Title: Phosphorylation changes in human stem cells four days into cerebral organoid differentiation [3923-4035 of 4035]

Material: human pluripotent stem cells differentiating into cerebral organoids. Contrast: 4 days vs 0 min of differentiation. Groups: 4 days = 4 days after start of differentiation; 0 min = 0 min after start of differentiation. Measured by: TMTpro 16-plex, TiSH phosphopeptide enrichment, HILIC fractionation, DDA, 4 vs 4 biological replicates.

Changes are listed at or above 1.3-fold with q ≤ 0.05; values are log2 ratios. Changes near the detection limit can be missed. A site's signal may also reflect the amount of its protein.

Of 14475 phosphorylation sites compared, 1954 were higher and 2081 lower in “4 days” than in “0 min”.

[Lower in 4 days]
Tyrosine-protein kinase ABL2 (ABL2 S936) [P42684]: -0.4, 4/4 agree; Intersectin-1 (ITSN1 S986) [Q15811]: -0.4, 4/4 agree; MKI67 FHA domain-interacting nucleolar phosphoprotein (NIFK T279) [Q9BYG3]: -0.4, 4/4 agree; MYND-type zinc finger-containing chromatin reader ZMYND8 (ZMYND8 T541) [Q9ULU4]: -0.4, 3/3 agree; Translocating chain-associated membrane protein 2 (TRAM2 S361) [Q15035]: -0.4, 4/4 agree; Insulin receptor substrate 1 (IRS1 S636) [P35568]: -0.4, 4/4 agree; E3 ubiquitin-protein ligase UBR4 (UBR4 S181) [Q5T4S7]: -0.4, 4/4 agree; Protein SDA1 homolog (SDAD1 S459) [Q9NVU7]: -0.4, 4/4 agree.
Coiled-coil domain-containing protein 124 (CCDC124 T116) [Q96CT7]: -0.4, 4/4 agree; Kinesin light chain 3 (KLC3 T498) [Q6P597]: -0.4, 4/4 agree; Eukaryotic translation initiation factor 4 gamma 1 (EIF4G1 T207) [Q04637]: -0.4, 4/4 agree; Ubiquitin carboxyl-terminal hydrolase 1 (USP1 S475) [O94782]: -0.4, 4/4 agree; Protein MCM10 homolog (MCM10 S143) [Q7L590]: -0.4, 4/4 agree; Torsin-1A-interacting protein 1 (TOR1AIP1 S242) [Q5JTV8]: -0.4, 4/4 agree; Exocyst complex component 7 (EXOC7 S250) [Q9UPT5]: -0.4, 4/4 agree; Proliferation marker protein Ki-67 (MKI67 T1784) [P46013]: -0.4, 3/3 agree.
Eukaryotic translation initiation factor 4B (EIF4B S219) [P23588]: -0.4, 3/3 agree; SLAIN motif-containing protein 2 (SLAIN2 S48) [Q9P270]: -0.4, 4/4 agree; Elongation factor 1-delta (EEF1D S133) [P29692]: -0.4, 4/4 agree; FAD synthase (FLAD1 S106) [Q8NFF5]: -0.4, 3/3 agree; Ankyrin-2 (ANK2 S2250) [Q01484]: -0.4, 3/3 agree; Fanconi-associated nuclease 1 (FAN1 S180) [Q9Y2M0]: -0.4, 4/4 agree; Guanine nucleotide exchange protein SMCR8 (SMCR8 S417) [Q8TEV9]: -0.4, 4/4 agree; Zinc finger protein 423 (ZNF423 S1054) [Q2M1K9]: -0.4, 4/4 agree.
E3 ubiquitin-protein ligase HECTD1 (HECTD1 S1772) [Q9ULT8]: -0.4, 4/4 agree; Coiled-coil domain-containing protein 120 (CCDC120 S256) [Q96HB5]: -0.4, 4/4 agree; Putative Polycomb group protein ASXL2 (ASXL2 S156) [Q76L83]: -0.4, 3/3 agree; Serine/arginine repetitive matrix protein 2 (SRRM2 S455) [Q9UQ35]: -0.4, 4/4 agree; Rho guanine nucleotide exchange factor 26 (ARHGEF26 S392) [Q96DR7]: -0.4, 4/4 agree; Breast cancer type 1 susceptibility protein (BRCA1 T967) [P38398]: -0.4, 4/4 agree; Disks large-associated protein 5 (DLGAP5 S777) [Q15398]: -0.4, 4/4 agree; DNA topoisomerase 2-alpha (TOP2A S1213) [P11388]: -0.4, 4/4 agree.
Kinesin-like protein KIF21A (KIF21A T581) [Q7Z4S6]: -0.4, 4/4 agree; Kinesin-like protein KIF21A (KIF21A S1212) [Q7Z4S6]: -0.4, 4/4 agree; Proliferation marker protein Ki-67 (MKI67 S2105) [P46013]: -0.4, 4/4 agree; TBC1 domain family member 10A (TBC1D10A S407) [Q9BXI6]: -0.4, 4/4 agree; Zinc finger protein 609 (ZNF609 S1055) [O15014]: -0.4, 4/4 agree; Proliferation marker protein Ki-67 (MKI67 T1355) [P46013]: -0.4, 4/4 agree; Insulin receptor substrate 1 (IRS1 S1101) [P35568]: -0.4, 4/4 agree; Calmodulin-regulated spectrin-associated protein 3 (CAMSAP3 S334) [Q9P1Y5]: -0.4, 4/4 agree.
Reticulon-4 (RTN4 S15) [Q9NQC3]: -0.4, 4/4 agree; Ubiquitin conjugation factor E4 B (UBE4B S803) [O95155]: -0.4, 4/4 agree; Nuclear distribution protein nudE-like 1 (NDEL1 S231) [Q9GZM8]: -0.4, 4/4 agree; Apoptosis-stimulating of p53 protein 2 (TP53BP2 S121) [Q13625]: -0.4, 4/4 agree; Ubiquitin carboxyl-terminal hydrolase 1 (USP1 S313) [O94782]: -0.4, 4/4 agree; Zinc finger protein 320 (ZNF320 S452) [A2RRD8]: -0.4, 4/4 agree; Nuclear pore complex protein Nup107 (NUP107 S11) [P57740]: -0.4, 4/4 agree; Zinc finger protein 483 (ZNF483 S434) [Q8TF39]: -0.4, 4/4 agree.
DENN domain-containing protein 1A (DENND1A S473) [Q8TEH3]: -0.4, 4/4 agree; DNA ligase 1 (LIG1 S141) [P18858]: -0.4, 4/4 agree; A-kinase anchor protein 12 (AKAP12 T597) [Q02952]: -0.4, 4/4 agree; RAD51-associated protein 1 (RAD51AP1 S318) [Q96B01]: -0.4, 4/4 agree; Serine/arginine repetitive matrix protein 2 (SRRM2 S456) [Q9UQ35]: -0.4, 3/3 agree; Borealin (CDCA8 S219) [Q53HL2]: -0.4, 4/4 agree; C2 calcium-dependent domain-containing protein 4C (C2CD4C S178) [Q8TF44]: -0.4, 4/4 agree; Centrosomal protein of 68 kDa (CEP68 S435) [Q76N32]: -0.4, 4/4 agree.
Nucleolar and coiled-body phosphoprotein 1 (NOLC1 S622) [Q14978]: -0.4, 4/4 agree; Nuclear pore complex protein Nup133 (NUP133 T28) [Q8WUM0]: -0.4, 3/3 agree; Probable JmjC domain-containing histone demethylation protein 2C (JMJD1C S435) [A0A1W2PNZ9]: -0.4, 4/4 agree; NAD kinase (NADK S48) [O95544]: -0.4, 4/4 agree; Calmodulin-regulated spectrin-associated protein 3 (CAMSAP3 S368) [Q9P1Y5]: -0.4, 4/4 agree; Proliferation marker protein Ki-67 (MKI67 S2638) [P46013]: -0.4, 4/4 agree; Treslin (TICRR T1105) [Q7Z2Z1]: -0.4, 4/4 agree; Calmodulin-regulated spectrin-associated protein 3 (CAMSAP3 S756) [Q9P1Y5]: -0.4, 4/4 agree.
Band 4.1-like protein 2 (EPB41L2 S718) [O43491]: -0.4, 4/4 agree; Hematological and neurological expressed 1-like protein (HN1L T64) [A6NGP5]: -0.4, 4/4 agree; Trinucleotide repeat-containing gene 6B protein (TNRC6B S879) [Q9UPQ9]: -0.4, 4/4 agree; Cell division cycle protein 20 homolog (CDC20 T106) [Q12834]: -0.4, 4/4 agree; Protein SET (SET S7) [Q01105]: -0.4, 4/4 agree; Ribosomal RNA-processing protein 8 (RRP8 S223) [O43159]: -0.4, 4/4 agree; Exonuclease 1 (EXO1 S815) [Q9UQ84]: -0.4, 3/3 agree; Microtubule-associated serine/threonine-protein kinase 2 (MAST2 S1399) [Q6P0Q8]: -0.4, 4/4 agree.
Cysteine protease ATG4D (ATG4D S15) [Q86TL0]: -0.4, 4/4 agree; WD repeat-containing protein 44 (WDR44 S50) [Q5JSH3]: -0.4, 4/4 agree; SLAIN motif-containing protein 2 (SLAIN2 S456) [Q9P270]: -0.4, 4/4 agree; Retinoblastoma-like protein 1 (RBL1 T385) [P28749]: -0.4, 4/4 agree; Histone-lysine N-methyltransferase 2B (KMT2B T713) [Q9UMN6]: -0.4, 4/4 agree; GATOR2 complex protein MIOS (MIOS S766) [Q9NXC5]: -0.4, 4/4 agree; Protein capicua homolog (CIC S768) [Q96RK0]: -0.4, 4/4 agree; Protein DBF4 homolog A (DBF4 S359) [Q9UBU7]: -0.4, 4/4 agree.
Beta-adducin (ADD2 S604) [P35612]: -0.4, 4/4 agree; Polyhomeotic-like protein 1 (PHC1 S664) [P78364]: -0.4, 4/4 agree; DNA ligase 1 (LIG1 T197) [P18858]: -0.4, 3/3 agree; Heterogeneous nuclear ribonucleoprotein A3 (HNRNPA3 S14) [P51991]: -0.4, 4/4 agree; Pleckstrin homology domain-containing family O member 1 (PLEKHO1 S342) [Q53GL0]: -0.4, 4/4 agree; Histone H2A deubiquitinase MYSM1 (MYSM1 S110) [Q5VVJ2]: -0.4, 4/4 agree; Rapamycin-insensitive companion of mTOR (RICTOR S21) [Q6R327]: -0.4, 4/4 agree; Regulation of nuclear pre-mRNA domain-containing protein 2 (RPRD2 S1099) [Q5VT52]: -0.4, 4/4 agree.
Serine/arginine repetitive matrix protein 2 (SRRM2 S1972) [Q9UQ35]: -0.4, 4/4 agree; PHD finger protein 20 (PHF20 S488) [Q9BVI0]: -0.4, 4/4 agree; Membrane-associated progesterone receptor component 1 (PGRMC1 S181) [O00264]: -0.4, 4/4 agree; Ankyrin-3 (ANK3 T4258) [Q12955]: -0.4, 4/4 agree; Protein flightless-1 homolog (FLII S856) [Q13045]: -0.4, 4/4 agree; N-acetylneuraminate-9-phosphate synthase (NANS S275) [Q9NR45]: -0.4, 4/4 agree; Kinesin-like protein KIF20A (KIF20A S532) [O95235]: -0.4, 4/4 agree; Growth factor receptor-bound protein 10 (GRB10 S104) [Q13322]: -0.4, 4/4 agree.
Transducin-like enhancer protein 3 (TLE3 S267) [Q04726]: -0.4, 4/4 agree; Zinc finger CCCH domain-containing protein 4 (ZC3H4 S1275) [Q9UPT8]: -0.4, 4/4 agree; Protein polybromo-1 (PBRM1 S636) [Q86U86]: -0.4, 4/4 agree; Ataxin-2-like protein (ATXN2L S424) [Q8WWM7]: -0.4, 4/4 agree; Protein FAM76B (FAM76B T215) [Q5HYJ3]: -0.4, 4/4 agree; Lipopolysaccharide-responsive and beige-like anchor protein (LRBA S2201) [P50851]: -0.4, 4/4 agree; BRCA1-associated RING domain protein 1 (BARD1 T299) [Q99728]: -0.4, 4/4 agree; NOP protein chaperone 1 (NOPCHAP1 S66) [Q8N5I9]: -0.4, 4/4 agree.
Serine/arginine repetitive matrix protein 2 (SRRM2 S295) [Q9UQ35]: -0.4, 4/4 agree; Serine/arginine repetitive matrix protein 2 (SRRM2 S1562) [Q9UQ35]: -0.4, 3/3 agree; LIM domain and actin-binding protein 1 (LIMA1 S490) [Q9UHB6]: -0.4, 4/4 agree; WAS/WASL-interacting protein family member 2 (WIPF2 S235) [Q8TF74]: -0.4, 4/4 agree; Pyrroline-5-carboxylate reductase 1, mitochondrial (PYCR1 S301) [P32322]: -0.4, 4/4 agree; Heparan-sulfate 6-O-sulfotransferase 3 (HS6ST3 S105) [A0A087X0G1]: -0.4, 3/3 agree; Na(+)/H(+) exchange regulatory cofactor NHE-RF1 (NHERF1 S269) [O14745]: -0.4, 4/4 agree; Clathrin heavy chain (CLTC T394) [Q00610]: -0.4, 4/4 agree.
DNA mismatch repair protein Msh6 (MSH6 S14) [P52701]: -0.4, 4/4 agree.